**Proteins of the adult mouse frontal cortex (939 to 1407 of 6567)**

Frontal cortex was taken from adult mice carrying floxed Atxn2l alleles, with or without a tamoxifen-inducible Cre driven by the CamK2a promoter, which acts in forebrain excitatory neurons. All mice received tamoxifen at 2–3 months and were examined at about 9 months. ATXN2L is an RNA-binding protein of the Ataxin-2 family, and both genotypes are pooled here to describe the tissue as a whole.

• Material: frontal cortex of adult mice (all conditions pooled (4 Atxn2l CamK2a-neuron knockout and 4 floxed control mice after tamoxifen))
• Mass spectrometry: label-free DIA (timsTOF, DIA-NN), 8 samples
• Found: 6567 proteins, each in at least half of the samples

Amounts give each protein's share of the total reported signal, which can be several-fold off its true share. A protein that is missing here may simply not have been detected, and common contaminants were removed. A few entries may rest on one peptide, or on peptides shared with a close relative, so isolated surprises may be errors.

Gene name	Protein name	Amount (%)	Seen in
GMPS		0.021	8/8
HADHB		0.021	8/8
MADD		0.021	8/8
FXR1		0.021	8/8
INPP4A		0.021	8/8
CSDE1		0.021	8/8
CRK		0.021	8/8
FUBP1		0.021	8/8
MINK1		0.021	8/8
LCMT1		0.021	8/8
RAP2A		0.021	8/8
RHEB		0.021	8/8
MECP2		0.021	8/8
CMAS		0.021	8/8
RPS15		0.021	8/8
UBE2O		0.021	8/8
PGP		0.021	8/8
NARS1		0.021	8/8
PRMT5		0.021	8/8
OSBPL1A		0.021	8/8
ACTR10		0.021	8/8
CDV3		0.021	8/8
MACF1		0.021	8/8
SEPTIN6		0.021	8/8
FECH		0.021	8/8
SYT7		0.02	8/8
TMEM65		0.02	8/8
PEPD		0.02	8/8
PPP5C		0.02	8/8
OGT		0.02	8/8
FAHD2B		0.02	8/8
CNBP		0.02	8/8
PABPC1		0.02	8/8
PKNOX2		0.02	8/8
AIFM1		0.02	8/8
DDX5		0.02	8/8
NUCB1		0.02	8/8
FASN		0.02	8/8
BPNT1		0.02	8/8
ATP5PD		0.02	8/8
CSNK2A1		0.02	8/8
PAICS		0.02	8/8
VBP1		0.02	8/8
CACYBP		0.02	8/8
ASPSCR1		0.02	8/8
SMAP1		0.02	8/8
CTNND2		0.02	8/8
ITPR1		0.02	8/8
L1CAM		0.02	8/8
EHD3		0.02	8/8
EIF3J		0.02	8/8
NDUFB8		0.02	8/8
SCG2		0.02	8/8
HSPA12B		0.02	8/8
BLMH		0.02	8/8
NUTF2		0.02	8/8
TARDBP		0.02	8/8
RPS21		0.02	8/8
MAT2B		0.02	8/8
RBMX		0.02	8/8
EEF1B2		0.02	8/8
NIPSNAP2		0.02	8/8
ATP2B4		0.02	8/8
SHANK2		0.02	8/8
PSMC1		0.02	8/8
BTF3L4		0.02	8/8
RPN2		0.02	8/8
WDR13		0.02	8/8
PRMT1		0.02	8/8
SIPA1L1		0.02	8/8
HPX		0.02	8/8
SEC31A		0.019	8/8
DARS1		0.019	8/8
EPN2		0.019	8/8
PSMD3		0.019	8/8
CYLD		0.019	8/8
PPP2R5E		0.019	8/8
RAD23A		0.019	8/8
EIF3D		0.019	8/8
HOOK3		0.019	8/8
CORO2B		0.019	8/8
SFXN1		0.019	8/8
PURB		0.019	8/8
HARS1		0.019	8/8
RELL2		0.019	8/8
SGTB		0.019	8/8
SBF1		0.019	8/8
FKBP8		0.019	8/8
ACO1		0.019	8/8
PSMB5		0.019	8/8
RAB21		0.019	8/8
EXOC7		0.019	8/8
LRPPRC		0.019	8/8
ADAM23		0.019	8/8
CLINT1		0.019	8/8
ACAA2		0.019	8/8
NDUFB3		0.019	8/8
COPS6		0.019	8/8
FAU		0.019	8/8
SOGA3		0.019	8/8
CLIC4		0.019	8/8
KCNA1		0.019	8/8
VAT1L		0.019	8/8
LRRC57		0.019	8/8
TRIO		0.019	8/8
PHF24		0.019	8/8
APPL1		0.019	8/8
HSPA1L		0.019	8/8
PPP2R2A		0.019	8/8
ARHGAP44		0.019	8/8
RAB3B		0.019	8/8
BECN1		0.019	8/8
VTI1A		0.019	8/8
PYGM		0.019	8/8
PDE2A		0.018	8/8
ATIC		0.018	8/8
SYNCRIP		0.018	8/8
PGD		0.018	8/8
PPP1R1A		0.018	8/8
FGG		0.018	8/8
PGM2L1		0.018	8/8
VPS45		0.018	8/8
KIF1A		0.018	8/8
CACNB4		0.018	8/8
SLC7A14		0.018	8/8
RMDN3		0.018	8/8
AP1M1		0.018	8/8
GLOD4		0.018	8/8
TSPAN2		0.018	8/8
MSN		0.018	8/8
EIF4A1		0.018	8/8
CIAPIN1		0.018	8/8
PDXK		0.018	8/8
SCN1B		0.018	8/8
KIF2A		0.018	8/8
BRSK1		0.018	8/8
GNG5		0.018	8/8
TAGLN		0.018	8/8
NBEA		0.018	8/8
RAB11B		0.018	8/8
GSK3B		0.018	8/8
CASKIN1		0.018	8/8
ABLIM2		0.018	8/8
EIF4E		0.018	8/8
POR		0.018	8/8
VAT1		0.018	8/8
IVD		0.018	8/8
PPP2CB		0.018	8/8
GABRB2		0.018	8/8
LONP1		0.018	8/8
CNTNAP1		0.018	8/8
PRXL2B		0.018	8/8
CAMKK2		0.018	8/8
PRKAR1A		0.018	8/8
PDCD5		0.017	8/8
TIMM9		0.017	8/8
EIF3I		0.017	8/8
TLN1		0.017	8/8
MYCBP2		0.017	8/8
ENOPH1		0.017	8/8
FBXO2		0.017	8/8
TPD52L2		0.017	8/8
MRTFB		0.017	8/8
GRM5		0.017	8/8
PDE4B		0.017	8/8
AGL		0.017	8/8
SORBS2		0.017	8/8
TRIM3		0.017	8/8
RPL36		0.017	8/8
BRSK2		0.017	8/8
ARHGEF7		0.017	8/8
LIN7C		0.017	8/8
STMN2		0.017	8/8
ACAT2		0.017	8/8
NUMBL		0.017	8/8
EIF4B		0.017	8/8
ME1		0.017	8/8
ARFGAP1		0.017	8/8
CHCHD3		0.017	8/8
AKR1B10		0.017	8/8
PHF5A		0.017	8/8
TXN2		0.017	8/8
CCDC88A		0.017	8/8
SNCB		0.017	8/8
TOMM20		0.017	8/8
DCUN1D1		0.017	8/8
RPL14		0.017	8/8
HPCA		0.017	8/8
RGS12		0.017	8/8
ADAP1		0.017	8/8
GDAP1		0.017	8/8
ASPA		0.017	8/8
HINT1		0.017	8/8
SH3GL3		0.017	8/8
NF1		0.017	8/8
ELFN2		0.017	8/8
FKBP3		0.017	8/8
PFDN1		0.017	8/8
FXR2		0.017	8/8
TOLLIP		0.017	8/8
ADSS2		0.017	8/8
PRDX2		0.017	8/8
GPS1		0.016	8/8
SLC8A1		0.016	8/8
CNDP2		0.016	8/8
AK5		0.016	8/8
PALS2		0.016	8/8
DNAJB11		0.016	8/8
SCAMP3		0.016	8/8
PSMB3		0.016	8/8
MAPRE1		0.016	8/8
KLC2		0.016	8/8
BANF1		0.016	8/8
CLIP2		0.016	8/8
INPP5A		0.016	8/8
MACROD2		0.016	8/8
GNG13		0.016	8/8
ESD		0.016	8/8
SRP72		0.016	8/8
PSPC1		0.016	8/8
UBQLN2		0.016	8/8
PSMD7		0.016	8/8
PSMB4		0.016	8/8
SMS		0.016	8/8
AHCYL2		0.016	8/8
RASGRF2		0.016	8/8
PRPS1		0.016	8/8
EIF3A		0.016	8/8
ALYREF		0.016	8/8
SNRPD1		0.016	8/8
G6PD		0.016	8/8
PDIA4		0.016	8/8
RAB23		0.016	8/8
VTA1		0.016	8/8
PHB1		0.016	8/8
LETMD1		0.016	8/8
GET3		0.016	8/8
ACSL6		0.015	8/8
CKAP5		0.015	8/8
SNX2		0.015	8/8
DDX17		0.015	8/8
WDR47		0.015	8/8
ROGDI		0.015	8/8
NCEH1		0.015	8/8
ASTN1		0.015	8/8
SNX12		0.015	8/8
FLNA		0.015	8/8
PFDN4		0.015	8/8
SRSF7		0.015	8/8
GNG7		0.015	8/8
RALB		0.015	8/8
PMM2		0.015	8/8
DYNC1I2		0.015	8/8
CKMT1B		0.015	8/8
PSMD9		0.015	8/8
FAM98B		0.015	8/8
FSD1		0.015	8/8
RTRAF		0.015	8/8
CRYAB		0.015	8/8
ACTN3		0.015	6/8
MAP4		0.015	8/8
GNA11		0.015	8/8
RARS1		0.015	8/8
FKBP2		0.015	8/8
WDR37		0.015	8/8
YBX1		0.015	8/8
ATXN2		0.015	8/8
ABCF2		0.015	8/8
STRN		0.015	8/8
AK3		0.015	8/8
PRPSAP2		0.015	8/8
LANCL1		0.015	8/8
KPNA4		0.015	8/8
TIMM44		0.015	8/8
PRPSAP1		0.015	8/8
MCU		0.015	8/8
EEA1		0.015	8/8
EIF4A3		0.015	8/8
COQ9		0.015	8/8
OGA		0.015	8/8
ETF1		0.015	8/8
AGRN		0.015	8/8
ACAP2		0.015	8/8
CYFIP1		0.015	8/8
CPNE4		0.015	8/8
CACNG3		0.015	8/8
HPCAL1		0.015	8/8
GMPR		0.014	8/8
AKAP7		0.014	7/8
SLC25A18		0.014	8/8
UFD1		0.014	8/8
CIRBP		0.014	8/8
OSBP		0.014	8/8
SNX1		0.014	8/8
SNTA1		0.014	8/8
PPP2R5C		0.014	8/8
ASAP1		0.014	8/8
ADK		0.014	8/8
NEGR1		0.014	8/8
GJA1		0.014	8/8
DGKB		0.014	8/8
SNX4		0.014	8/8
IST1		0.014	8/8
PSME2		0.014	8/8
CACNA2D2		0.014	8/8
SEC23A		0.014	8/8
TANC2		0.014	8/8
XPNPEP1		0.014	8/8
TMED10		0.014	8/8
PACS2		0.014	8/8
KIF5B		0.014	8/8
KIF3B		0.014	8/8
GABBR2		0.014	8/8
RDX		0.014	8/8
ACADM		0.014	8/8
GAPVD1		0.014	8/8
STUB1		0.014	8/8
TRAF3		0.014	8/8
CCAR2		0.014	8/8
ABHD12		0.014	8/8
RPLP0		0.014	8/8
SEC22B		0.014	8/8
TIPRL		0.014	8/8
STX7		0.014	8/8
PSMD13		0.014	8/8
PIP4K2A		0.014	8/8
ALCAM		0.014	8/8
HADHA		0.014	8/8
CDKL5		0.014	8/8
CRIP1		0.014	8/8
CDC42SE2		0.014	8/8
MESD		0.014	8/8
ACYP1		0.014	8/8
RUVBL2		0.014	8/8
VPS16		0.014	8/8
SBDS		0.014	8/8
SAE1		0.014	8/8
RILPL1		0.014	8/8
LRRC7		0.014	8/8
CNKSR2		0.014	8/8
ATL3		0.014	8/8
CARHSP1		0.014	8/8
SLC25A1		0.014	8/8
TIMM8A		0.014	8/8
PTBP2		0.014	8/8
PRUNE2		0.014	8/8
GABRA1		0.014	8/8
RAB3D		0.014	8/8
TECR		0.014	8/8
KCNMA1		0.014	8/8
LACTB		0.014	8/8
SIK3		0.014	8/8
STRN3		0.014	8/8
FARSB		0.014	8/8
PPT1		0.014	8/8
GRIA3		0.013	8/8
MARK1		0.013	8/8
BROX		0.013	8/8
MINDY2		0.013	8/8
NOP58		0.013	8/8
APBA1		0.013	8/8
RAB8B		0.013	8/8
THRAP3		0.013	8/8
LYPLA2		0.013	8/8
TINAGL1		0.013	8/8
TOMM34		0.013	8/8
CPSF7		0.013	8/8
CAPZA1		0.013	8/8
ADD3		0.013	8/8
PEX5L		0.013	8/8
PRKCA		0.013	8/8
YTHDF3		0.013	8/8
ARMC1		0.013	8/8
RAPGEF4		0.013	8/8
RYR2		0.013	8/8
MYO6		0.013	8/8
EIPR1		0.013	8/8
ALAD		0.013	8/8
GAP43		0.013	8/8
PDCD6		0.013	8/8
HK2		0.013	8/8
CNTN2		0.013	8/8
SHROOM2		0.013	8/8
FARP1		0.013	8/8
MYO1D		0.013	8/8
HAS1		0.013	6/8
SHMT2		0.013	8/8
SH3BGRL		0.013	8/8
CELF1		0.013	8/8
COPS7A		0.013	8/8
PFDN5		0.013	8/8
MIX23		0.013	8/8
DBT		0.013	8/8
HSDL2		0.013	8/8
GARS1		0.013	8/8
PDE10A		0.013	8/8
SEC13		0.013	8/8
EMD		0.013	8/8
CACNG2		0.013	8/8
RHOT1		0.013	8/8
GLRX3		0.013	8/8
API5		0.013	8/8
DAZAP1		0.013	8/8
SHOC2		0.013	8/8
DNM2		0.013	8/8
CHP1		0.013	8/8
GNA13		0.013	8/8
VPS50		0.013	8/8
C1QB		0.013	8/8
EEF1D		0.013	8/8
PPP1R12A		0.013	8/8
USO1		0.013	8/8
RPL23		0.013	8/8
USP7		0.013	8/8
PIN1		0.013	8/8
CALU		0.013	8/8
NLN		0.013	8/8
CSE1L		0.013	8/8
UBE2Z		0.013	8/8
PTPN5		0.013	8/8
KCNIP4		0.013	8/8
EIF2S2		0.013	8/8
NAP1L4		0.012	8/8
CLCN3		0.012	8/8
EIF5		0.012	8/8
PRKCSH		0.012	8/8
ARFIP2		0.012	8/8
SUMO2		0.012	8/8
RANBP3		0.012	8/8
ILF3		0.012	8/8
CUL3		0.012	8/8
CACNB1		0.012	8/8
EIF3G		0.012	8/8
HSD17B4		0.012	8/8
MMUT		0.012	8/8
REEP3		0.012	5/8
AP1G1		0.012	8/8
EIF3B		0.012	8/8
STXBP5L		0.012	8/8
CCDC177	Coiled-coil domain-containing protein 177	0.012	8/8
RBM39		0.012	8/8
CLSTN1		0.012	8/8
SAR1B		0.012	8/8
PURG		0.012	8/8
TWF2		0.012	8/8
VPS33A		0.012	8/8
CUL1		0.012	8/8
ANP32E		0.012	8/8
SH3GLB1		0.012	8/8
MARCKSL1		0.012	8/8
NUDT21		0.012	8/8
EXOC4		0.012	8/8
PLPBP		0.012	8/8
IARS1		0.012	8/8
ME3		0.012	8/8
APBA2		0.012	8/8
NPTXR		0.012	8/8
NDUFB7		0.012	8/8
RPS26		0.012	8/8
RAP1GAP2		0.012	8/8
OXSR1		0.012	8/8
ERP29		0.012	8/8
LMNB2		0.012	8/8
GRIA1		0.012	8/8
UPF1		0.012	8/8
UBE2R2		0.012	8/8
TMPO		0.012	8/8
TPM2		0.012	8/8
SNRPF		0.012	8/8